== elavl1b – ELAV-like protein in Danio rerio [A0A2R8QLQ0] ==

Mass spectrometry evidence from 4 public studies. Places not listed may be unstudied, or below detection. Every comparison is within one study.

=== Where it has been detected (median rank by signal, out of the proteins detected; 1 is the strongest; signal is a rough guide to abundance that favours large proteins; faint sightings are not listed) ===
PAC2 cells  rank 450 of 6400 (1 study)
embryo  rank 370 of 1500 (1 study)
testis  rank 360 of 1100 (1 study)
liver  rank 2200 of 5200 (1 study)